# FA 27:0

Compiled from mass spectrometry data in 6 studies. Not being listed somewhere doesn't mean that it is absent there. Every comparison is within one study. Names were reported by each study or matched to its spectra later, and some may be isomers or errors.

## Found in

ear skin (Mus musculus)	2 studies
bulb (Allium sativum)	1 study
fruit (Fragaria x ananassa)	1 study
whole body (Haemonchus contortus)	1 study
feces (Homo sapiens)	1 study
blood (Homo sapiens)	1 study
leaf (Lactuca sativa)	1 study
fruit (Malus domestica)	1 study
feces (Mus musculus)	1 study
leaf (Ocimum basilicum)	1 study

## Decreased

Spade vs wild type at 8 weeks, in ear skin of mice at 8 weeks of age: 1.9× (n=4)
Spade vs wild type at 10 weeks, in ear skin of mice at 10 weeks of age: 4.8× (n=3)